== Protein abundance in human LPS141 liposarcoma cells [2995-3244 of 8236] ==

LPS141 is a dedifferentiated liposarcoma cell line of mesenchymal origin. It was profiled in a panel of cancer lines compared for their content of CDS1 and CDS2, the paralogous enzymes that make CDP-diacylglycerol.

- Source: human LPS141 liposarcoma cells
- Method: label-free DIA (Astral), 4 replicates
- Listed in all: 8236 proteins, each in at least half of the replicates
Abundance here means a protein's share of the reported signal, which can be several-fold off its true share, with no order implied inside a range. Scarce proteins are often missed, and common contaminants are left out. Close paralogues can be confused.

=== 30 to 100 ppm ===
AACS; AAGAB; ABI2; ACD; AKT1; ALG2; ALG5; APRT; ATP6V0D1; BCAP29; BCL10; BCL7A; BUD13; C2orf49; CA8; CASP4; CCDC22.
CCNB2; CDC20; CDCA8; CDK7; CEBPB; CENPB; CHMP4A; CLPB; CNRIP1; COL4A2; COMMD3; COMMD4; CORO7; COX7A2L; COX7C; CREB1; CRIPT.
CRYBG1; CTTNBP2NL; DCTN5; DDX51; DHX38; DLGAP5; DNAJA3; DPAGT1; EIF4E2; ELAC2; ENPEP; ERCC6L; ERGIC3; ETNK1; EXOC1; EXOC5; F11R.
FOXK2; GADD45GIP1; GALNT2; GIPC2; GIT2; GM2A; GNL1; GOLGA3; GRIPAP1; GSPT2; GTF2E2; GTF2H2/GTF2H2C; GTF3C2; HAUS7; HIBCH; HINT2; HMG20A.
HOOK3; HSDL1; HSP90AA4P; HSP90AB2P; IRF2BP1; KATNB1; KDM2A; KIDINS220; LRRC8A; LSM3; LSS; LYSMD2; MACO1; MAN2B1; MAP4K4; MAZ; MDC1.
MICAL2; MMTAG2; MNAT1; MPC2; MRPL10; MRPL13; MRPL2; MRPL41; MRPL53; MRPL54; MRPL58; MRPS24; MRPS5; MTRR; NBAS; NCAPG2; NDUFV2.
NFYB; NGLY1; NIF3L1; NUB1; NUDT3; NUMB; ORC3; P3H4; PACS1; PARN; PCCB; PDHX; PEG10; PGK2; PICALM; PLCB2; PLK1.
PLSCR1; POLA2; PPIG; PPM1A; PPP1R11; PPP2R2C; PPP4R1; PPP6R1; PRKAA1; PSME4; RAB31; RAMAC/RAMACL; RFC4; RNF181; RPIA; RPRD1A; RPUSD2.
RRP7A; RUNX1; SCAMP1; SENP3; SEPHS1; SFXN3; SH3BP4; SIGMAR1; SLC1A4; SLC30A9; SLC38A2; SLFN11; SMG8; SNCA; SNIP1; SNX18; SPART.
SPIN1; SPRYD4; SRFBP1; STK26; STK3; STX7; SYF2; SYVN1; TCEAL3; TIMM17A; TOR1A; TP53I3; TPMT; TRAF2; TSPAN4; TSR2; TUBGCP3.
UBAP2; UGGT2; USP24; UTP6; VANGL1; VPS13C; WDHD1; WDR75; XRN1; ZPR1.

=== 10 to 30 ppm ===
ADISSP; AHCTF1; ALDH3A2; ANKRD17; ARHGEF10; ARL6IP4; ATP5MK; CCDC93; CCS; CD82; CHD3; CKS1B; COL5A2; DAPK3; DCTN6; DCUN1D5; DNAJC17; DNAJC2; ERCC2; EXOC8; FAM107B; FANCD2; FASTKD2; FOSL1; GBP2; GOLGA7; GOLPH3.
GPATCH8; HEBP2; HMGCL; LENG1; LYN; MAPKAPK3; MDN1; MRPS11; MRPS18C; NCKIPSD; NUDT16L1; NUDT2; OSBPL10; PEX3; PFDN6; PIH1D1; PON2; PPM1B; PPP1R9B; PTDSS1; QSOX2; RB1CC1; RBBP5; RBFOX2; RBM6; REPS1; RIN1.
RND3; RSL24D1; SAMHD1; SDC2; SELENOF; SLC25A12; SORBS3; SPAG9; SPC24; STEAP3; SUGP2; SYNE3; SYNGR2; WASHC2C/WASHC2A; YEATS2; ZNRD2.